Title: Transcriptional regulator CynR (cynR) in Pseudomonas aeruginosa

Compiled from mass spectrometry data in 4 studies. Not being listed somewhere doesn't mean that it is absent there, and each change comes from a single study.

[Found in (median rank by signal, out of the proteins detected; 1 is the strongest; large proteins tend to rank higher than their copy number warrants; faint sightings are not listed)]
• cultured cells (Pseudomonas aeruginosa with Pseudomonas phage WCHPA-P1) | no. 1300 of 3400 (1 study)
• cultured cells | no. 2100 of 3900 (2 studies, 1300 to 2900)

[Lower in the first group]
• oxaborole-resistant mutant 7 vs wild type — Pseudomonas aeruginosa cultured in LB medium to early stationary phase — 1.6× (n=4)
• nutrient-replete growth vs 48 h nitrogen starvation — Pseudomonas aeruginosa UCBPP-PA14 cells in MOPS minimal medium — 1.6× (n=4)